**Wdr43 (WD repeat-containing protein 43) in Rattus norvegicus [G3V920]**

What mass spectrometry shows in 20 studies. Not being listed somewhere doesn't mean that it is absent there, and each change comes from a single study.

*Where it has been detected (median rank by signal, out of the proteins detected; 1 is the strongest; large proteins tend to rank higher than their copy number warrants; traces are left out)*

• R28 cells; rank 770 of 4200 (1 study)
• bone marrow mesenchymal stromal cells; rank 1300 of 7300 (1 study)
• heart primordium; rank 2200 of 7200 (1 study)
• INS-1 cells; rank 2100 of 5000 (1 study)
• oligodendrocyte precursor cells; rank 1700 of 3400 (1 study)
• atrial cardiomyocytes; rank 2000 of 4400 (1 study)
• RCS cells; rank 1800 of 3400 (1 study)
• PC12 cells; rank 2000 of 3600 (1 study)
• astrocytes; rank 2100 of 3700 (1 study)
• primitive heart tube; rank 3100 of 7100 (1 study)
• NR8383 cells; rank 3300 of 6000 (1 study)
• liver; rank 3300 of 5600 (2 studies, 1600 to 4900)
• cardiomyocytes; rank 3400 of 5500 (1 study)
• neurointermediate lobe of pituitary; rank 5100 of 7800 (1 study)
• INS-1E cells; rank 6300 of 10000 (1 study)

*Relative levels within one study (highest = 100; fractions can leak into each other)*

• fractions of INS-1E cells: nucleus 100, membranes 38, whole 31, cytoplasm 22

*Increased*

• bile acid diet (1% w/w, 10 days) vs control diet [colonic epithelial cells isolated from male Wistar Munich rats]: 1.4× (n=5)
• 6 h after oleic acid vs before treatment [lung tissue of rats]: 1.5× (n=3)
• Tbx18 transduction vs GFP transduction [neonatal rat ventricular myocytes in culture]: 1.4× (n=5)
• 3D spheroid culture vs 2D monolayer culture [primary cells from DMBA-induced mammary tumours of female Wistar rats, expanded in culture]: 1.6× (n=5)

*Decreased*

• 3 days of differentiation vs undifferentiated myoblasts [membrane-enriched fraction of rat L6 myoblast cell line differentiated into myotubes]: 1.4× (n=3)
• 7-day myotubes vs undifferentiated myoblasts [membrane-enriched fraction of rat L6 myoblast cell line differentiated into myotubes]: 1.6× (n=3)

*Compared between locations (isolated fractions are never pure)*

• nucleus vs total lysate [Rattus norvegicus INS-1E cells]: 3.1× higher (n=3)